Title: Macaca mulatta Carboxypeptidase (CPVL)

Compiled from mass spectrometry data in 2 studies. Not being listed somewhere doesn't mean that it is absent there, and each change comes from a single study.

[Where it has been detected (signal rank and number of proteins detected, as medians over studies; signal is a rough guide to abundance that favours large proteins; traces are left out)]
- spleen | no. 330 of 6400 (1 study)
- seminal plasma | no. 230 of 1600 (1 study)
- thyroid gland | no. 540 of 5000 (1 study)
- thymus | no. 830 of 6800 (1 study)
- skin of back | no. 960 of 5300 (1 study)
- lung | no. 1500 of 6200 (1 study)
- facial skin | no. 1200 of 3400 (1 study)
- cecum | no. 1600 of 6500 (1 study)
- kidney | no. 1800 of 5900 (1 study)
- duodenum | no. 1800 of 5900 (1 study)
- ileocecum | no. 1700 of 5300 (1 study)
- fallopian tube | no. 2200 of 6400 (1 study)
- liver | no. 2100 of 4900 (1 study)
- stomach | no. 2700 of 6600 (1 study)
- uterus | no. 2400 of 4800 (1 study)
- adrenal gland | no. 3100 of 7100 (1 study)
- femoral artery | no. 2200 of 3500 (1 study)
- ovary | no. 2700 of 4400 (1 study)
- aortic arch | no. 3000 of 4800 (1 study)